## Inositol polyphosphate 1-phosphatase (B3KSH8) in Homo sapiens

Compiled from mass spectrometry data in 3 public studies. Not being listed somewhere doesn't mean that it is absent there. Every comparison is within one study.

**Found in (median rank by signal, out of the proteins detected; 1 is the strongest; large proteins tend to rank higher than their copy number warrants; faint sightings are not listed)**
  coronary artery smooth muscle cells; #2500 of 3800 (1 study)
  T2 cells; #3300 of 4700 (1 study)
  gingival fibroblasts (Homo sapiens with Human alphaherpesvirus 1); #3500 of 5200 (1 study)